Staphylococcus aureus SAOUHSC_00906 – Uncharacterized protein SAOUHSC_00906

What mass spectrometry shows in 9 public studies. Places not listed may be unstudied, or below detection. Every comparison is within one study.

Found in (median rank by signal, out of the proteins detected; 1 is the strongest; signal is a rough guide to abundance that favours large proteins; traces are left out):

• cultured cells	#77 of 1500 (8 studies, middle half 70 to 83)

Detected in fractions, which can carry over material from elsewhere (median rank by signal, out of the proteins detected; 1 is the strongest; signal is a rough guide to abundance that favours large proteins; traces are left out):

• cultured cells, culture medium	#120 of 590 (1 study)
• cultured cells, cell surface	#190 of 750 (1 study)

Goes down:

• ciprofloxacin-resistant Staphylococcus aureus (strain NCTC 8325 background) vs ciprofloxacin-sensitive Staphylococcus aureus (strain NCTC 8325 background); ciprofloxacin-resistant vs ciprofloxacin-sensitive strain, both in TSB medium: 1.6× (n=3)
• Staphylococcus aureus USA300 JE2 strains grown in Mueller-Hinton broth; monensin-resistant mutant 3 vs susceptible parent strain: 1.5× (n=2)